## Homo sapiens SERPINB4 Serpin B4

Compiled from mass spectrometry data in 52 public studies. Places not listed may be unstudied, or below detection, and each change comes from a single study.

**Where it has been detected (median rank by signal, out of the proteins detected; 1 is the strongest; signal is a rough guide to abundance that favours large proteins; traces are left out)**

  stratum corneum — rank 57 of 3500 (1 study)
  tumor interstitial fluid — rank 96 of 2200 (1 study)
  skin organoid epidermis — rank 210 of 7100 (1 study)
  head and neck squamous cell carcinoma tumor — rank 290 of 9200 (1 study)
  sweat — rank 94 of 920 (2 studies, 89 to 100)
  cervix — rank 99 of 460 (1 study)
  anus — rank 300 of 2600 (1 study)
  esophagus — rank 360 of 3400 (3 studies, 160 to 830)
  epidermis — rank 250 of 1400 (2 studies, 180 to 330)
  esophageal epithelium — rank 360 of 2500 (1 study)
  gingival crevicular fluid (Homo sapiens with microbial community) — rank 370 of 2500 (1 study)
  upper respiratory tract swabs (Homo sapiens with Severe acute respiratory syndrome coronavirus 2) — rank 270 of 1200 (1 study)
  saliva — rank 320 of 770 (9 studies, middle half 300 to 480)
  skin — rank 910 of 3400 (7 studies, 120 to 2500)
  wound fluid — rank 460 of 750 (1 study)
  saliva (microbial community with Homo sapiens) — rank 580 of 1100 (1 study)
  dermal interstitial fluid — rank 720 of 1300 (1 study)
  melanoma — rank 1700 of 6100 (2 studies, 710 to 2700)
  gingiva — rank 850 of 1400 (1 study)
  sputum — rank 1100 of 1800 (3 studies, 350 to 1400)
  HaCaT cells — rank 2100 of 5800 (2 studies, 990 to 3200)
  oral squamous cell carcinoma — rank 2000 of 4600 (1 study)
  dental plaque (microbial community with Homo sapiens) — rank 1600 of 2500 (1 study)
  SCaBER cells — rank 2700 of 5400 (1 study)
  municipal wastewater influent (microbial community with Homo sapiens) — rank 4900 of 9000 (1 study)

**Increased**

  esophageal biopsies from people; active eosinophilic esophagitis vs controls without active disease: 6.5× (n=15)
  esophageal epithelial biopsies from adults; eosinophilic esophagitis vs healthy control: 2× (n=10)
  human HaCaT keratinocyte cell pellets; IL-1β vs vehicle control: 6.2× (n=5)
  laser-microdissected inner epidermis (excluding stratum corneum) of human skin biopsies; lesional vs non-lesional skin of psoriasis patients: 22× (n=8)
  saliva of adults with stage III grade C periodontitis; 6 months after non-surgical periodontal treatment vs before treatment: 8.8× (n=10)
  full-thickness skin biopsies from leg wounds of healthy older adults; 2 days after wounding vs 1 day after wounding: 1.7× (n=14)
  full-thickness skin biopsies from leg wounds of healthy older adults; 7 days after wounding vs 1 day after wounding: 2.3× (n=14)

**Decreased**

  esophageal biopsies from humans; Barrett's esophagus vs normal esophagus: 4.8× (n=5)
  human induced pluripotent stem cells differentiated into keratinocytes in culture; day 17 of differentiation vs day 0: quantified only in Day 0 (n=5)
  skin tape strips from adults with moderate-to-severe atopic dermatitis, abrocitinib arm; abrocitinib 4 weeks vs before treatment, lesional skin: 2.3× (n=11)
  0.2 µm-filtered soluble fraction of 24-h composite wastewater from the inlets of 10 wastewater treatment plants in Catalonia; July vs December sampling: 8.9× (n=10)